## DNA2 (DNA replication ATP-dependent helicase/nuclease DNA2), Saccharomyces cerevisiae

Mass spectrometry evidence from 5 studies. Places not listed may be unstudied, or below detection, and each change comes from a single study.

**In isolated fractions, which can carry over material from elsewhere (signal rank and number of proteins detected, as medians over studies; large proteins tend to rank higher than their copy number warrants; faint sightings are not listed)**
- cultured cells, chromatin; #1200 of 4600 (1 study)

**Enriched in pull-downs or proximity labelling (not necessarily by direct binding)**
- pull-downs with DNA baits from soluble protein extracts of wild-type Saccharomyces cerevisiae cells | telomeric DNA bait vs control DNA bait pull-down | quantified only in telomere bait (n=4)

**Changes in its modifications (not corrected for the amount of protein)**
- S107 phosphorylation (P38859): Saccharomyces cerevisiae wild-type cells grown in synthetic dextrose complete medium | nitrogen starvation vs exponential growth, wild type | 2.1-fold lower (n=6)
- S13 phosphorylation (P38859): Saccharomyces cerevisiae cells grown in synthetic dextrose complete medium | rapamycin for 1 h vs untreated, in npr1 deletion cells | 1.5-fold lower (n=3)
- S203 phosphorylation (P38859): Saccharomyces cerevisiae wild-type cells grown in synthetic dextrose complete medium | nitrogen starvation vs exponential growth, wild type | 1.8-fold lower (n=6)
- S236 phosphorylation (P38859): Saccharomyces cerevisiae wild-type cells grown in synthetic dextrose complete medium | nitrogen starvation vs exponential growth, wild type | 1.6-fold lower (n=6)
- S237 phosphorylation (P38859): Saccharomyces cerevisiae BY4741 cells | starvation vs exponential growth | quantified only in Exponential (n=2)
- S340 phosphorylation (P38859): Saccharomyces cerevisiae wild-type cells grown in synthetic dextrose complete medium | nitrogen starvation vs exponential growth, wild type | 1.9-fold lower (n=6)
- S98 phosphorylation (P38859): Saccharomyces cerevisiae wild-type cells grown in synthetic dextrose complete medium | nitrogen starvation vs exponential growth, wild type | 2.3-fold lower (n=6)